# TG 17:1_18:1_20:1

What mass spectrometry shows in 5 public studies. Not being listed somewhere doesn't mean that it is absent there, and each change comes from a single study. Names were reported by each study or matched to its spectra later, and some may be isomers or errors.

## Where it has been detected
* liver (Mus musculus); 2 studies
* white adipose tissue (Homo sapiens); 1 study
* ear skin (Mus musculus); 1 study
* liver tumor (Mus musculus); 1 study
* mPDAC1 cells (Mus musculus); 1 study
* pancreatic cancer cells (Mus musculus); 1 study

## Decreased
* pansteatitis-affected vs healthy, in males [plasma of wild male Mozambique tilapia]: 2.1-fold (n=13)
* lipid-depleted vs lipid-replete serum, in RPMI [KrasG12D; Trp53-null mouse pancreatic ductal adenocarcinoma cells (mPDAC1) cultured in RPMI-1640]: 3.1-fold (n=3)
* lipid-depleted vs lipid-replete serum, in TIFM [KrasG12D; Trp53-null mouse pancreatic ductal adenocarcinoma cells (mPDAC1) cultured in TIFM]: 8.5-fold (n=3)
* lipid-depleted vs lipid-replete serum, in TIFM + arginine [KrasG12D; Trp53-null mouse pancreatic ductal adenocarcinoma cells (mPDAC1) cultured in TIFM supplemented with 1.149 mM arginine]: 2.6-fold (n=3)
* arginine supplementation (1.149 mM) vs none, in TIFM with lipid-replete serum [KrasG12D; Trp53-null mouse pancreatic ductal adenocarcinoma cells (mPDAC1) cultured in TIFM supplemented with 1.149 mM arginine vs KrasG12D; Trp53-null mouse pancreatic ductal adenocarcinoma cells (mPDAC1) cultured in TIFM]: 1.6-fold (n=3)